Homo sapiens CDC42BPB (Serine/threonine-protein kinase MRCK beta) (entries 1 to 248 of 746)

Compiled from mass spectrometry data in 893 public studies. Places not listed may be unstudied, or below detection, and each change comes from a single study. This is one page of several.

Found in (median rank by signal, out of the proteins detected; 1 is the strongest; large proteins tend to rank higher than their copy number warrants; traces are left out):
- iPSC-derived neural cells | #310 of 8300 (1 study)
- iPSC-derived neuronal cells | #300 of 7600 (1 study)
- MRC-5 cells (Homo sapiens with Simian adenovirus Y25 with Severe acute respiratory syndrome coronavirus 2) | #270 of 5900 (1 study)
- prefrontal cortex | #340 of 8500 (1 study)
- ovarian clear cell carcinoma cells | #340 of 6100 (1 study)
- MCF7 and T47D cells | #420 of 7400 (1 study)
- renal proximal tubular epithelial cells | #420 of 7500 (1 study)
- kidney tubular epithelial cells | #470 of 9200 (1 study)
- fibroblasts (Homo sapiens with Murine respirovirus) | #430 of 7300 (1 study)
- renal proximal tubular epithelial cells (Homo sapiens with BK polyomavirus) | #440 of 7500 (1 study)
- LM2 cells | #470 of 7400 (1 study)
- mesangial cells | #460 of 6800 (1 study)
- pleura | #440 of 5500 (1 study)
- midbrain organoids | #480 of 6300 (1 study)
- A549-hACE2 cells | #500 of 6700 (1 study)
- proximal tubular epithelial cells | #490 of 6400 (1 study)
- A549-hACE2 cells (Homo sapiens with Severe acute respiratory syndrome coronavirus 2) | #510 of 6700 (1 study)
- endothelial colony forming cells | #570 of 8300 (1 study)
- A549 cells (Homo sapiens with Simian adenovirus Y25 with Severe acute respiratory syndrome coronavirus 2) | #520 of 6400 (1 study)
- A-498 cells | #560 of 7400 (1 study)
- valve interstitial cells | #570 of 7600 (1 study)
- MEL202 R625G-DEG cells | #590 of 7900 (1 study)
- GSC456 glioblastoma stem cells | #570 of 7000 (1 study)
- HFFF2 cells | #570 of 6700 (1 study)
- femoral artery | #430 of 3600 (1 study)
- embryoid bodies | #600 of 7200 (1 study)
- NCI-H1568 cells | #620 of 7200 (1 study)
- iPSC-derived retinal pigment epithelium | #660 of 7600 (1 study)
- entorhinal cortex | #540 of 4800 (1 study)
- iPSC-derived midbrain progenitor cells | #640 of 6700 (1 study)
- TIG-3 cells | #640 of 6700 (1 study)
- synovial membrane | #710 of 7000 (1 study)
- bone marrow-derived mesenchymal stromal cells | #220 of 650 (1 study)
- pancreatic neuroendocrine neoplasm | #740 of 7000 (1 study)
- iPSC-derived astrocytes (Homo sapiens with JC polyomavirus) | #780 of 7600 (1 study)
- HFFF-TERT fibroblasts (Homo sapiens with Human betaherpesvirus 5) | #750 of 7000 (2 studies, 680 to 820)
- SKOV3-IP1 cells | #720 of 6300 (1 study)
- endothelial cells | #610 of 4300 (1 study)
- LS180 cells | #980 of 11000 (1 study)
- tumor | #740 of 6200 (1 study)
- MCF7-TR cells | #540 of 3100 (1 study)
- urothelial cells | #860 of 7500 (1 study)
- urothelial cells (Homo sapiens with BK polyomavirus) | #870 of 7500 (1 study)
- perirhinal cortex | #700 of 4900 (1 study)
- articular chondrocytes | #860 of 7200 (1 study)
- brain organoids (Homo sapiens with Oropouche virus) | #730 of 5200 (1 study)
- D283 Med cells | #990 of 9600 (1 study)
- organotypic epidermis | #850 of 6700 (1 study)
- blood platelets | #530 of 2600 (4 studies, 140 to 1200)
- MDA-MB-231-LM2 cells | #780 of 5600 (1 study)
- kidney tubulointerstitium | #860 of 6800 (1 study)
- SK-OV-3 cells | #690 of 4400 (4 studies, 480 to 880)
- CA1 region of hippocampus | #780 of 5300 (1 study)
- cortical organoids | #760 of 4900 (4 studies, 290 to 1900)
- placenta barrier model | #920 of 7000 (1 study)
- liver sinusoidal endothelial cells | #910 of 6800 (1 study)
- cultured breast cell line | #930 of 6900 (1 study)
- hepatic stellate cells | #890 of 6400 (1 study)
- astrocytes (Homo sapiens with Severe acute respiratory syndrome coronavirus 2) | #840 of 5600 (1 study)
- kidney cortex | #890 of 6200 (1 study)
- retinal pigment epithelium | #960 of 7100 (1 study)
- lentoid bodies | #1100 of 8700 (1 study)
- BT-20 cells | #1000 of 8100 (1 study)
- nasal mucosa | #740 of 4000 (1 study)
- osteoblasts | #990 of 7100 (1 study)
- 1BR3-hTERT cells | #1000 of 7400 (1 study)
- HFFF-TERT fibroblasts | #990 of 6900 (2 studies, 600 to 1400)
- astrocytes (Homo sapiens with Human immunodeficiency virus 1 with Severe acute respiratory syndrome coronavirus 2) | #900 of 5600 (1 study)
- synovial fibroblasts | #930 of 6000 (1 study)
- MRC-5 cells | #840 of 4700 (2 studies, 240 to 1400)
- cancer cell lines | #1000 of 6900 (2 studies, 570 to 1500)
- Ewing sarcoma cells | #1100 of 7300 (1 study)
- platelets | #710 of 3300 (6 studies, 320 to 1600)
- mesenchymal stem cells | #980 of 6300 (3 studies, 520 to 1200)
- pericytes | #1000 of 6500 (1 study)
- intestinal epithelial cell monolayers | #940 of 5500 (1 study)
- HFFF-TERT fibroblasts (Homo sapiens with Vaccinia virus) | #1100 of 6900 (2 studies, 660 to 1500)
- hippocampus | #840 of 4200 (3 studies, 790 to 1100)
- CaOV3 cells | #920 of 5000 (1 study)
- HFFF2 cells (Homo sapiens with Human betaherpesvirus 5) | #1100 of 6800 (1 study)
- HCCLM3 cells | #1000 of 5800 (1 study)
- iPSC-derived cardioids | #900 of 4600 (1 study)
- A549 cells (Homo sapiens with Influenza B virus) | #980 of 5300 (1 study)
- dermal lymphatic endothelial cells | #920 of 4600 (1 study)
- HLE-B3 cells | #930 of 4600 (1 study)
- iPSC-derived cortical neurons | #1000 of 5500 (2 studies, 330 to 1700)
- THP-1 macrophages (Homo sapiens with Vaccinia virus) | #1200 of 7200 (1 study)
- low-grade serous ovarian cancer cells | #820 of 3400 (1 study)
- foreskin fibroblasts | #1000 of 4900 (2 studies, 400 to 1600)
- HPAC cells | #1100 of 6100 (1 study)
- enteroids | #1200 of 6300 (1 study)
- luminal progenitor cells | #1100 of 5800 (1 study)
- liver spheroids | #1200 of 5900 (1 study)
- bronchial epithelial cells | #1100 of 5500 (1 study)
- HPAF-II cells | #780 of 2700 (3 studies, 730 to 1200)
- DKFZ-BT66 cells | #1100 of 5700 (1 study)
- myoblasts (Homo sapiens with Zika virus) | #870 of 3300 (1 study)
- esophagus | #1200 of 5800 (3 studies, 940 to 3300)
- KM12L4a cells | #1100 of 5600 (1 study)
- SK-MEL-28 cells | #1600 of 11000 (1 study)
- IGROV1 cells | #1100 of 5200 (1 study)
- SGBS preadipocytes | #780 of 2600 (1 study)
- NB1 cells | #1400 of 8300 (2 studies, 370 to 2400)
- premotor cortex | #950 of 3700 (1 study)
- metastatic pancreatic ductal adenocarcinoma tumor | #1300 of 7000 (1 study)
- NALM-6 cells | #1400 of 8100 (1 study)
- low-grade serous ovarian carcinoma cell lines | #1200 of 5500 (1 study)
- bronchial epithelial cells (Homo sapiens with Severe acute respiratory syndrome coronavirus 2) | #1100 of 5400 (1 study)
- pericytes (Homo sapiens with Human immunodeficiency virus 1 with Severe acute respiratory syndrome coronavirus 2) | #1300 of 6500 (1 study)
- bronchial epithelial cells (Homo sapiens with Severe acute respiratory syndrome-related coronavirus) | #1200 of 5400 (1 study)
- mammary xenograft tumor (Homo sapiens with Mus musculus) | #1400 of 8100 (1 study)
- UPMM3 cells | #900 of 3200 (1 study)
- giant cell tumor of bone cells | #1300 of 7000 (1 study)
- honeycomb cyst airway | #960 of 3500 (1 study)
- GP2d cells | #1300 of 6200 (1 study)
- pericytes (Homo sapiens with Severe acute respiratory syndrome coronavirus 2) | #1300 of 6500 (1 study)
- UPMM2 cells | #900 of 3000 (1 study)
- meibomian gland carcinoma cells | #1000 of 3800 (1 study)
- pluripotent stem cell-derived neurons | #1100 of 4100 (1 study)
- Tig120 fibroblasts | #980 of 3500 (1 study)
- UPMD2 cells | #950 of 3200 (1 study)
- right atrial appendage | #1100 of 3900 (1 study)
- cancer-associated fibroblasts | #1400 of 6700 (2 studies, 800 to 2000)
- LS1034 cells | #1500 of 7900 (1 study)
- DU145 cells | #1300 of 6200 (2 studies, 890 to 1800)
- Capan-2 cells | #1200 of 4900 (1 study)
- bone marrow mesenchymal stem cells | #1300 of 5500 (2 studies, 910 to 1600)
- AsPC-1 cells | #1100 of 4000 (3 studies, 540 to 1500)
- 451Lu cells | #1100 of 4000 (1 study)
- NIH:OVCAR-3 cells | #1200 of 4900 (1 study)
- SNU-C5 cells (Homo sapiens with Escherichia coli) | #1600 of 9100 (1 study)
- hippocampal graft (Homo sapiens with Mus musculus) | #1500 of 7600 (1 study)
- bone marrow stromal stem cells | #1100 of 3700 (1 study)
- BxPC-3 cells | #1000 of 3400 (2 studies)
- fibroblasts (Homo sapiens with human cytomegalovirus) | #1400 of 6600 (1 study)
- ARPE-19 cells | #1400 of 6600 (2 studies, 420 to 2400)
- MAST109 cells | #1600 of 8700 (1 study)
- induced neurons | #1400 of 5900 (5 studies, 460 to 1900)
- A549 cells (Homo sapiens with Influenza A virus) | #1500 of 7100 (4 studies, 1000 to 2200)
- Hs 578T cells | #1400 of 5600 (2 studies, 950 to 1800)
- medulloblastoma | #1600 of 7700 (2 studies, 890 to 2300)
- Mast97 cells | #1700 of 8700 (1 study)
- SW48 cells | #1000 of 3400 (1 study)
- HFFF-TERT fibroblasts (Homo sapiens with human cytomegalovirus) | #1400 of 5800 (1 study)
- craniopharyngioma | #1100 of 3600 (1 study)
- osteosarcoma cells | #1600 of 7100 (1 study)
- MO3.13 cells | #760 of 1700 (1 study)
- SNU-C5 cells | #1700 of 8000 (1 study)
- pancreatic tumor | #1600 of 7600 (3 studies, 1300 to 2000)
- KURAMOCHI cells | #1300 of 5100 (1 study)
- skeletal muscle myotubes | #1100 of 3400 (2 studies, 530 to 1700)
- SW1990 cells | #1600 of 7000 (1 study)
- testis | #1200 of 3900 (2 studies, 940 to 1400)
- hTERT RPE-1 cells | #1600 of 7100 (3 studies, 660 to 2200)
- iPSC-derived myoblasts | #1400 of 5700 (1 study)
- AGS cells | #1400 of 5300 (3 studies, 1200 to 3300)
- iPSC-derived astrocytes | #1600 of 6800 (4 studies, 1300 to 1900)
- BT-549 cells | #1600 of 7000 (3 studies, 840 to 1900)
- colorectal cancer organoids | #1500 of 6200 (3 studies, 1300 to 2900)
- KCNR cells | #1800 of 8700 (1 study)
- bone marrow mesenchymal stromal cells | #1300 of 4800 (2 studies, 930 to 1700)
- cardiac organoids | #1400 of 5000 (2 studies, 870 to 1800)
- fibroblasts (Homo sapiens with Human betaherpesvirus 5) | #1600 of 6900 (1 study)
- umbilical vein endothelial cells | #1500 of 5900 (3 studies, 1300 to 2800)
- iPSC-derived neurons | #1600 of 6900 (5 studies, 1400 to 2100)
- IMR-32 cells | #1100 of 3200 (1 study)
- OCI-AML2 cells | #1000 of 2700 (1 study)
- ES-2 cells | #1400 of 4800 (1 study)
- OVSAHO cells | #1400 of 5000 (1 study)
- RPE1 cells | #1300 of 4200 (2 studies, 1200 to 1400)
- KM12 cells | #1500 of 5500 (2 studies, 800 to 2200)
- DKFZ-BT40 cells | #1500 of 5600 (1 study)
- HFF-1 cells | #1500 of 5400 (3 studies, 1300 to 2200)
- stem cell-derived cerebral organoids | #1500 of 5600 (1 study)
- MDA-MB-468 cells | #1700 of 6700 (3 studies, 990 to 2100)
- brain microvascular endothelial cells | #1400 of 4900 (5 studies, 1300 to 2500)
- urothelial tumoroids | #1300 of 3800 (1 study)
- gingival fibroblasts (Homo sapiens with Human alphaherpesvirus 1) | #1500 of 5200 (1 study)
- HaCaT cells (Homo sapiens with Human alphaherpesvirus 1) | #1600 of 5800 (1 study)
- lung microvascular endothelial cells | #1400 of 4600 (1 study)
- WI-38 cells | #1100 of 2500 (1 study)
- fibroblastic foci | #1100 of 2700 (1 study)
- 92-1 cells | #1100 of 2900 (1 study)
- T24 cells | #1900 of 7700 (2 studies, 960 to 2800)
- stem cell-derived cardiomyocyte aggregates | #1300 of 4000 (1 study)
- A549-ACE2 cells | #1600 of 6000 (2 studies, 770 to 2500)
- HaCaT cells | #1800 of 7100 (4 studies, 1600 to 3200)
- myoblasts | #1100 of 2700 (2 studies, 860 to 1400)
- A549 cells | #1700 of 6300 (26 studies, middle half 1200 to 2400)
- TT cells | #1900 of 8100 (1 study)
- cytotrophoblast progenitor cells | #1200 of 2900 (1 study)
- A549 cells (Homo sapiens with Severe acute respiratory syndrome coronavirus 2) | #1500 of 4500 (3 studies, 530 to 1800)
- pancreatic stroma | #1600 of 5300 (1 study)
- HFF-1 cells (Homo sapiens with Monkeypox virus) | #1200 of 3000 (1 study)
- SH-SY5Y cells | #1900 of 7500 (13 studies, middle half 1400 to 2800)
- ovarian carcinoma | #1500 of 4400 (1 study)
- MCF-7 cells | #1600 of 5200 (26 studies, middle half 1400 to 2400)
- white matter | #1200 of 3100 (4 studies, 680 to 1900)
- A549 cells (Homo sapiens with Human adenovirus C serotype 5) | #1700 of 5600 (1 study)
- QH cells | #1300 of 3500 (1 study)
- cerebral cortex | #1700 of 5500 (5 studies, 760 to 1900)
- HUVEC | #1800 of 6300 (6 studies, 840 to 2500)
- exocrine pancreas parenchyma | #1700 of 5900 (1 study)
- MD55A3 cells | #2000 of 7700 (1 study)
- THP-1 macrophages | #1600 of 5100 (2 studies, 1100 to 2100)
- tear fluid | #1300 of 3200 (2 studies, 1200 to 1400)
- COR-L24 cells | #2100 of 8500 (1 study)
- aortic endothelial cells | #1800 of 6100 (2 studies, 940 to 2700)
- CHME3 cells | #1400 of 3800 (1 study)
- HAP1 cells | #1900 of 7000 (10 studies, middle half 1600 to 3500)
- PNT1A cells | #1700 of 5300 (1 study)
- iPSC-derived endothelial cells | #1900 of 6700 (1 study)
- internal thoracic artery endothelial cells | #1300 of 3000 (1 study)
- A673 cells | #1800 of 5900 (2 studies, 1300 to 2300)
- LGG275 astrocytoma cells | #1700 of 5300 (1 study)
- cerebral organoids | #1900 of 6500 (6 studies, 620 to 3800)
- SU.86.86 cells | #2100 of 7900 (1 study)
- right atrium | #1700 of 5200 (2 studies, 1100 to 2300)
- HFF-1 cells (Homo sapiens with Human betaherpesvirus 5) | #1700 of 5100 (1 study)
- GAMG cells | #2000 of 7000 (2 studies, 1700 to 2300)
- N/TERT-1 keratinocytes | #2000 of 6900 (1 study)
- pancreatic cancer cells | #2000 of 7000 (2 studies, 1200 to 2800)
- HK-2 cells (Homo sapiens with Severe acute respiratory syndrome coronavirus 2) | #1600 of 4300 (1 study)
- pancreatic tumor epithelium | #1400 of 3200 (1 study)
- 1321N1 cells | #2500 of 11000 (1 study)
- brain | #1700 of 5100 (3 studies, 1200 to 2200)
- T47D cells | #1800 of 5700 (4 studies, 930 to 4100)
- dermal microvascular endothelial cells | #2000 of 6700 (2 studies, 170 to 3800)
- blood serum | #890 of 1300 (1 study)
- iPSC-derived cardiomyocytes | #1900 of 6100 (6 studies, 1400 to 3600)
- pancreatic duct-like organoids | #1800 of 5200 (2 studies, 1100 to 2400)
- temporal cortex | #1700 of 4800 (2 studies)
- keratinocytes | #1600 of 4200 (4 studies, 1000 to 2400)
- mammary epithelial and breast cancer cell lines | #1600 of 4300 (1 study)
- fibroblasts | #2000 of 6800 (5 studies, 430 to 2900)
- dermal fibroblasts | #1900 of 5700 (9 studies, middle half 1700 to 2300)
- NCI-H838 cells | #1400 of 3100 (1 study)
- embryonic stem cells | #2100 of 7200 (5 studies, 840 to 4100)
- anterior lens capsule | #1800 of 5500 (1 study)
- iPSC-derived cardiac cells | #2100 of 6800 (1 study)
- DAOY cells | #1900 of 5900 (2 studies, 1400 to 2500)
- LNCaP AI cells | #2100 of 6700 (1 study)
- sperm | #1700 of 4500 (6 studies, 420 to 3000)
- MDA-MB-231 cells | #1900 of 5700 (22 studies, middle half 1300 to 2500)
- SCaBER cells | #1800 of 5400 (1 study)
- glioblastoma tumor | #1400 of 3100 (1 study)
- HPNE cells | #1800 of 4900 (1 study)
- hepatocytes | #1800 of 5100 (3 studies, 1700 to 2100)